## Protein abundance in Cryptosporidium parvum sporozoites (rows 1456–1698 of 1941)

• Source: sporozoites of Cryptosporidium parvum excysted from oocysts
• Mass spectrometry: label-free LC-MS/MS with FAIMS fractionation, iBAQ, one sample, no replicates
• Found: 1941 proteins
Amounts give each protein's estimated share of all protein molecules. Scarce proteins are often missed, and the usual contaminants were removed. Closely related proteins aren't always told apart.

• cgd5_3130 – EF-hand domain-containing protein	4.9 ppm
• cgd8_1570 – CCCH like finger domain nucleoporin	4.9 ppm
• cgd5_3730 – Ankyrin repeat protein having a possible transmembrane domain	4.9 ppm
• CPATCC_0013670 – RRM domain containing protein	4.8 ppm
• cgd6_2320 – Multi-domain chromatin protein with WD40 repeats, bromodomain and PHD domain	4.8 ppm
• cgd7_2910 – Probable mRNA-capping enzyme	4.7 ppm
• cgd8_1080 – STXBP/UNC-18/SEC1 syntaxin involved in golgi transport	4.7 ppm
• cgd1_2870 – YccV-like domain-containing protein	4.7 ppm
• cgd3_1340 – 60S ribosomal export protein NMD3	4.7 ppm
• CPATCC_0021060 – Small nuclear ribonucleoprotein E	4.6 ppm
• CPATCC_0020660 – unspecified product	4.6 ppm
• cgd8_630 – 26S proteasome regulatory complex, subunit PSMD5	4.6 ppm
• CPATCC_0005720 – Uncharacterized protein	4.6 ppm
• cgd2_160 – IMP4-like U3 small nucleolar ribonucleoprotein (snoRNP)	4.6 ppm
• cgd3_900 – Rad60-SLD domain-containing protein	4.6 ppm
• CPATCC_0002080 – ATP-NAD kinase	4.6 ppm
• CPATCC_0010500 – Replication protein A	4.5 ppm
• cgd8_3300 – Kinesin-like protein	4.5 ppm
• cgd7_670 – t-SNARE domain followed by hydrophobic stretch	4.5 ppm
• cgd2_2940 – KH domain-containing protein	4.5 ppm
• cgd3_2910 – Uncharacterized protein	4.5 ppm
• cgd6_4290 – Large protein having a MATH plus possible UBC hydrolase plus type I pseurousyn plus hexapeptide	4.5 ppm
• CPATCC_0025410 – Uncharacterized protein	4.5 ppm
• cgd7_200 – OTU domain-containing protein	4.5 ppm
• cgd3_3880 – Snu114p GTpase, U5 snRNP-specific protein, 116 kDa	4.5 ppm
• CPATCC_0002480 – Adenosine kinase/Carbohydrate kinase PfkB	4.5 ppm
• CPATCC_0013170 – GTP1/OBG GTP-binding protein	4.5 ppm
• cgd6_4770 – Pre-mRNA-splicing factor CWC2	4.4 ppm
• cgd4_1940 – Putative nucleoside-diphosphate kinase	4.4 ppm
• CPATCC_0031520 – Uncharacterized protein	4.4 ppm
• cgd8_1930 – Large protein with a GCN1 domain	4.4 ppm
• cgd2_3700 – SWI/SNF related putative transcriptional regulator ATpase	4.4 ppm
• cgd7_4030 – Hypothetical low complexity protein	4.4 ppm
• cgd1_120 – Signal peptide, predicted secreted protein with a cysteine cluster at the C-terminus, paralogs	4.3 ppm
• CPATCC_0004670 – Cell differentiation family Caf40/Rcd1-like	4.3 ppm
• cgd8_1290 – Integral membrane protein with 8 transmembrane domains, likely plant origin	4.3 ppm
• cgd7_5490 – Pre-mRNA-splicing factor 18	4.3 ppm
• cgd6_5050 – Uncharacterized protein	4.3 ppm
• cgd2_4110 – Possible UBC domain containing protein	4.3 ppm
• cgd3_4250 – Secreted insulinase like peptidase, signal peptide	4.3 ppm
• cgd1_2140 – PI31 proteasome regulator N-terminal domain-containing protein	4.2 ppm
• cgd8_2250 – Rat1 Kar1/Rat1 like 5-3 exonuclease	4.2 ppm
• CPATCC_0029970 – E3 ubiquitin protein ligase	4.2 ppm
• cgd8_1880 – Vps9p/ RAB5 like RAB GTpase binding protein involved in vacuolar sorting	4.2 ppm
• CPATCC_0022340 – Fringe-like glycosyltransferase domain-containing protein	4.2 ppm
• cgd4_4210 – Uncharacterized protein	4.2 ppm
• cgd8_1460 – Sex-lethal interacting like	4.2 ppm
• CPATCC_0036510 – Ubiquitin-fold modifier 1	4.2 ppm
• cgd4_3610 – Uncharacterized protein	4.2 ppm
• cgd8_5110 – Uncharacterized protein	4.1 ppm
• CPATCC_0007260 – Peptidylprolyl isomerase	4.1 ppm
• cgd7_350 – Uncharacterized protein	4.1 ppm
• cgd3_3910 – Prolyl 4-hydroxylase alpha subunit	4.1 ppm
• cgd4_900 – WD repeat containing protein	4.1 ppm
• cgd3_2410 – Ubiquitin-fusion degadation-2 (UFD2) family protein with a UBOX at the C-terminus	4.1 ppm
• cgd7_4990 – Ubiquitin ligase with a HECT domain at the C-terminus	4.1 ppm
• cgd4_1990 – Nucleo	4.1 ppm
• cgd7_4530 – Signal peptide, large secreted protein	4 ppm
• cgd5_3350 – Peptidyl-prolyl cis-trans isomerase	4 ppm
• cgd2_2270 – Uncharacterized protein	4 ppm
• CPATCC_0027330 – Myb-like DNA-binding /CHY zinc finger domain-containing protein	4 ppm
• CPATCC_0012830 – Uncharacterized protein	4 ppm
• cgd8_2550 – Apicomplexan specific membrane protein, 4+ transmembrane domain	4 ppm
• CPATCC_0019710 – Tetratricopeptide repeat	3.9 ppm
• cgd7_3980 – PX and WD40 domain protein	3.9 ppm
• cgd8_4810 – Protein-serine/threonine phosphatase	3.9 ppm
• CPATCC_0033040 – F-actin capping protein alpha subunit	3.9 ppm
• cgd7_860 – HEAT repeat-containing protein 1	3.9 ppm
• cgd7_3280 – JAB domain containing protein	3.8 ppm
• CPATCC_0033360 – Steroid dehydrogenase kik-i	3.8 ppm
• cgd7_2430 – Translation initiation factor eIF-5 Tif5p, ZnR+W2 domains	3.8 ppm
• cgd5_3400 – Mitochondrial processing peptidase beta subunit	3.8 ppm
• cgd3_2890 – Prp8. JAB/PAD domain	3.8 ppm
• cgd7_4930 – Secreted glycosyltransferase, possible transmembrane domain near C-terminus	3.8 ppm
• cgd2_4380 – Signal peptide, repeats, gene anchored to telomere	3.8 ppm
• cgd5_3300 – Large protein with 4 PHD domains	3.8 ppm
• cgd7_4790 – Protein phosphatase	3.7 ppm
• cgd5_810 – Leucine-rich repeat protein	3.7 ppm
• cgd8_380 – Putative oxidase or dehydrogenase	3.7 ppm
• cgd1_610 – U3 small nucleolar RNA-associated protein 11	3.7 ppm
• cgd4_1580 – Putative rRNA methyltransferase	3.7 ppm
• cgd4_2580 – Oxysterol binding protein 1A-like pleckstrin homology (PH) domain containing protein	3.7 ppm
• cgd5_310 – Putative polyphosphate synthetase VTC4, 3 transmembrane domains at C-terminus	3.7 ppm
• CPATCC_0015050 – Uncharacterized protein	3.7 ppm
• CPATCC_0032140 – E3A like HECT domain containing ubiquitin protein ligase	3.7 ppm
• CPATCC_0017350 – Serine/threonine-protein kinase	3.7 ppm
• cgd8_830 – DUF2040 domain-containing protein	3.7 ppm
• CPATCC_0019480 – WD repeat protein	3.6 ppm
• cgd5_3490 – BPL_N domain-containing protein	3.6 ppm
• cgd1_2390 – Hypothetical secreted/membrane associated protein signal peptide plus possible GPI signal	3.6 ppm
• cgd7_4820 – Signal peptide plus GPI anchored membrane protein with N-terminal multiple cysteines	3.6 ppm
• cgd1_2600 – Transcription factor TAF5p, TBP associated protein involved in transcription	3.6 ppm
• cgd8_4770 – CPSF_A domain-containing protein	3.6 ppm
• CPATCC_0020780 – RNAse PH domain containing protein	3.5 ppm
• CPATCC_0038650 – Glutamine cyclotransferase	3.5 ppm
• CPATCC_0008170 – unspecified product	3.5 ppm
• cgd3_2150 – Very-long-chain (3R)-3-hydroxyacyl-CoA dehydratase	3.5 ppm
• cgd7_5340 – Uncharacterized protein	3.5 ppm
• cgd8_4520 – Large protein with possible domain of nucleoporin, Non-repetitive/WGA-negative nucleoporin	3.5 ppm
• cgd5_4430 – WD40 repeat protein	3.5 ppm
• CPATCC_0038680 – ABC transporter	3.5 ppm
• cgd5_1790 – Conserved eukaryotic protein	3.5 ppm
• CPATCC_0024790 – U5snrp Brr2 SFII RNA helicase (sec63 and the second part of the RNA)	3.5 ppm
• cgd5_920 – Pre-mRNA splicing factor Pro1/Prp6. HAT repeat protein	3.4 ppm
• CPATCC_0015210 – Uncharacterized protein	3.4 ppm
• CPATCC_0028720 – Mitotic control protein dis3	3.4 ppm
• cgd3_540 – Protein with 12 transmembrane domains	3.4 ppm
• cgd6_4170 – Uncharacterized protein	3.4 ppm
• CPATCC_0010610 – Uncharacterized protein	3.4 ppm
• cgd8_3960 – WD_REPEATS_REGION domain-containing protein	3.4 ppm
• cgd5_100 – RRPp/PMC2 like exosome 3-5 exoribonuclease subunit with an RNAseD domain and an HRDc domain	3.4 ppm
• cgd3_1060 – U1 like C2H2 zinc finger	3.3 ppm
• cgd7_3690 – Crooked neck protein HAT repeats	3.3 ppm
• cgd4_550 – Uncharacterized protein	3.3 ppm
• cgd8_1070 – Actin	3.3 ppm
• cgd7_930 – Hypothetical transmembrane protein	3.3 ppm
• cgd6_2080 – Kem1p-like 5-3 exonuclease	3.3 ppm
• CPATCC_0001710 – DNA polymerase delta2,inactive calcineurin like phosphatase subunit	3.2 ppm
• cgd8_250 – Histone acetyltransferase	3.2 ppm
• cgd6_4050 – Putative apicomplexan-specific protein	3.2 ppm
• cgd8_3240 – Apicomplexan specific protein	3.1 ppm
• cgd3_410 – Putative ABC transporter, 12x transmembrane domains plus 2x AAA	3.1 ppm
• cgd5_1460 – Uncharacterized protein	3.1 ppm
• cgd5_500 – tRNA (guanine(9)-N(1))-methyltransferase	3.1 ppm
• CPATCC_0016590 – C2 domain containing protein	3.1 ppm
• cgd4_1830 – Dynein light chain tctex1	3.1 ppm
• cgd1_2530 – TRAFAC type P-loop GTpase that may be related to kinesin	3.1 ppm
• cgd7_1020 – G10 protein	3.1 ppm
• cgd8_260 – Uncharacterized protein	3 ppm
• cgd3_130 – DRG like OBG family GTpase fused to an RNA binding domain TGS domain, Fun11p	3 ppm
• CPATCC_0015370 – Transmembrane protein	3 ppm
• CPATCC_0022870 – unspecified product	3 ppm
• cgd1_110 – Predicted secreted protein, signal peptide, paralogs	3 ppm
• cgd8_2540 – Apicomplexan specific coiled coil protein	3 ppm
• cgd8_750 – Cyclic nucleotide (cGMP)-dependent protein kinase with 3 cNMP binding domains and a Ser/Thr kinase domain	3 ppm
• cgd7_4230 – Uncharacterized protein	3 ppm
• cgd2_3170 – Tbc domain-containing protein	3 ppm
• cgd6_1740 – Tra1p-like C-terminal FAT domain plus phoshoinositide 3-kinase domain very large protein	3 ppm
• CPATCC_0012240 – Thrombospondin type-1 (TSP1) repeat/EGF-like domain containing protein	3 ppm
• CPATCC_0027340 – Ubiquitin carboxyl-terminal hydrolase	2.9 ppm
• CPATCC_0026970 – Uncharacterized protein	2.9 ppm
• cgd8_1340 – Mediator of RNA polymerase II transcription subunit 14	2.9 ppm
• CPATCC_0024330 – Mediator complex subunit Med6	2.9 ppm
• cgd1_1620 – RPB7 like OB fold RNA polymerase subunit	2.9 ppm
• cgd6_3570 – Myotubularin related protein 1, C-terminus protein tyrosine/serine phosphatase, catalytic domain	2.9 ppm
• CPATCC_0007960 – SWAP/Surp,Splicing factor 3A subunit 1	2.9 ppm
• cgd5_1740 – Conserved protein, possible U4/U6 associated RNA splicing factor	2.9 ppm
• cgd4_4100 – Coatomer epsilon subunit	2.8 ppm
• cgd8_300 – RNA polymerase III C5 subunit	2.8 ppm
• cgd8_3030 – Uncharacterized protein	2.8 ppm
• cgd5_2590 – Dolichyl-phosphate beta-glucosyltransferase	2.8 ppm
• cgd6_3150 – Uncharacterized protein	2.8 ppm
• CPATCC_0038460 – Protein kinase domain containing protein	2.8 ppm
• CPATCC_0019270 – Uncharacterized protein	2.8 ppm
• CPATCC_0015570 – GTP-binding elongation factor protein	2.8 ppm
• cgd7_2570 – Cap-specific mRNA (nucleoside-2-O-)-methyltransferase 2	2.8 ppm
• cgd5_2990 – Uncharacterized protein	2.7 ppm
• CPATCC_0032550 – DEAD/DEAH box helicase domain containing protein	2.7 ppm
• cgd7_250 – Digesti	2.7 ppm
• cgd1_3540 – TPR repeat proteini	2.7 ppm
• cgd7_30 – Large uncharacterized protein	2.7 ppm
• cgd1_1470 – Uncharacterized protein	2.7 ppm
• cgd4_4090 – Putative Sec14d	2.7 ppm
• cgd1_340 – ubiquitinyl hydrolase 1	2.7 ppm
• CPATCC_0017570 – Proteasome activator Blm10 mid region-containing protein	2.7 ppm
• CPATCC_0023440 – Uncharacterized protein	2.7 ppm
• cgd3_4300 – Possible t-snare domain, possible transmembrane domain or GPI anchor signal at C-terminus	2.7 ppm
• CPATCC_0038630 – SPRY/Peptidase C14 p20 domain containing protein	2.7 ppm
• cgd5_2620 – Penguin protein containing pumolio repeats	2.7 ppm
• cgd3_2130 – Uncharacterized protein	2.7 ppm
• cgd4_3100 – Guanylate cyclase domain-containing protein	2.7 ppm
• cgd8_4380 – SNW family nuclear protein	2.7 ppm
• cgd4_2560 – Phosphoinositide phospholipase C	2.6 ppm
• cgd6_830 – PH domain-containing protein	2.6 ppm
• CPATCC_0004200 – Uncharacterized protein	2.6 ppm
• cgd3_3060 – expo	2.6 ppm
• CPATCC_0006090 – Autophagy-related protein 16	2.6 ppm
• cgd7_3290 – Cleft lip and palate transmembrane protein 1-like protein	2.6 ppm
• cgd8_2920 – Vps60p /Vps20p like protein involved in vacuolar protein sorting	2.6 ppm
• cgd1_2070 – Uncharacterized protein	2.6 ppm
• cgd5_1040 – Arfgaparfgap like finger domain containing protein	2.6 ppm
• cgd6_1570 – Apyrase calcium-activated nucleotidase SCAN-1-like protein signal peptide	2.6 ppm
• cgd8_3000 – SYG1/ ERD1 like integral membrane protein required for retention of ER lumen proteins, with 8-10 transmembrane domains	2.6 ppm
• cgd7_5030 – Uncharacterized low complexity protein	2.5 ppm
• CPATCC_0008610 – Ubiquitin-conjugating enzyme E2	2.5 ppm
• cgd6_3290 – DNA-directed RNA polymerase subunit	2.5 ppm
• cgd3_420 – Uncharacterized protein	2.5 ppm
• cgd1_3670 – CHD3 ortholog with 2x chromodomains plus SNF2 ATpase (2chromo+helicase+Znf_NFX)	2.5 ppm
• CPATCC_0029930 – Protein kinase domain containing protein	2.5 ppm
• cgd2_500 – BRCT domain-containing protein	2.5 ppm
• CPATCC_0014560 – Ferredoxin-like protein	2.5 ppm
• cgd4_2000 – Apicomplexan CP 15/60K like protein	2.5 ppm
• cgd3_3740 – p-type A	2.5 ppm
• cgd1_830 – Sen1p/ NAM7 like superfamily I RNA helicase	2.4 ppm
• cgd5_3030 – Uncharacterized protein	2.4 ppm
• cgd2_2630 – Uncharacterized protein	2.4 ppm
• cgd2_4290 – Uncharacterized protein	2.4 ppm
• cgd6_3230 – Nop2p family of SUN/fmu RNA methylase	2.4 ppm
• cgd7_3530 – PP2C-like phosphatase	2.4 ppm
• cgd6_3610 – Putative WD-40 repeat protein	2.4 ppm
• cgd3_2660 – Uncharacterized protein	2.4 ppm
• cgd5_4470 – CpTSP7 extracellular membrane associated protein with a signal peptide followed by 2 TSP1 repeats, an EGF domain and a transmembrane region	2.3 ppm
• cgd7_3610 – RPR domain protein (Involved in RNA metabolism)	2.3 ppm
• cgd8_460 – Cleavage and polyadenylation specifity factor protein, CPSF metallobeta-lactamase	2.3 ppm
• cgd7_1990 – Uncharacterized protein	2.3 ppm
• cgd1_190 – Narf-like protein nuclear prelamin A recognition factor	2.2 ppm
• CPATCC_0021240 – Archeo-eukaryotic exosomal RNAse	2.2 ppm
• CPATCC_0000360 – Exoribonuclease domain containing protein	2.2 ppm
• cgd4_3230 – Uncharacterized protein	2.2 ppm
• CPATCC_0032470 – Cyclin-dependent kinase 3	2.2 ppm
• cgd4_930 – Poly(A) polymerase	2.2 ppm
• CPATCC_0002380 – Uncharacterized coiled coil protein	2.2 ppm
• CPATCC_0025690 – Trimeric LpxA-like protein with Hexapeptide repeat	2.2 ppm
• cgd4_580 – Enhancer of polycomb-like protein	2.1 ppm
• CPATCC_0002370 – Alkaline-phosphatase-like protein	2.1 ppm
• cgd8_2440 – Ser/Thr protein kinase	2.1 ppm
• cgd8_5280 – tRNA pseudouridine synthase	2.1 ppm
• CPATCC_0028190 – Uncharacterized protein	2.1 ppm
• cgd8_4850 – SUN domain-containing protein	2.1 ppm
• cgd7_1740 – Ing1 like PHD finger protein	2.1 ppm
• cgd6_580 – Cleavage and polyadenylation specificity factor subunit 2	2.1 ppm
• cgd5_2490 – Protein YIPF	2.1 ppm
• cgd6_660 – Secreted pepsinogen like aspartyl protease having a signal peptide	2.1 ppm
• cgd5_4260 – WD40 repeat protein	2 ppm
• cgd4_770 – Low complexity protein with large Glu repeat	2 ppm
• CPATCC_0017190 – Ribosomal RNA-processing protein 7 with RNA recognition motif domain	2 ppm
• cgd5_1400 – Uncharacterized protein	2 ppm
• cgd4_4140 – Uncharacterized protein	2 ppm
• cgd8_4840 – Large protein with 2 MYB domains plus low complexity GA repeat and Q repeat at the C-terminus	2 ppm
• cgd5_1100 – Uncharacterized protein	2 ppm
• cgd7_5440 – Very large low complexity protein, probably membrane associated	2 ppm
• cgd8_100 – Uncharacterized protein	2 ppm
• cgd4_1080 – Thioredoxin domain-containing protein	2 ppm
• cgd5_2530 – Protein with 12 transmembrane domains, possible apicomplexan-specific protein	2 ppm
• CPATCC_0001750 – Serine/Threonine protein kinase	2 ppm
• cgd6_1180 – Large protein with signal peptide	2 ppm
• CPATCC_0017770 – Bromodomain/Zinc finger,CCHC-type	2 ppm
• cgd1_1640 – Chromatin protein with an AT hook and a PHD finger domain at the C-terminus	2 ppm
• cgd6_4370 – RRM domain protein	1.9 ppm
• cgd8_4610 – Nudix hydrolase domain-containing protein	1.9 ppm
• cgd5_2390 – tRNA (adenine(58)-N(1))-methyltransferase non-catalytic subunit TRM6	1.9 ppm
• cgd2_3120 – Possible transmembrane domain near N	1.9 ppm
• cgd2_3750 – Uncharacterized protein	1.9 ppm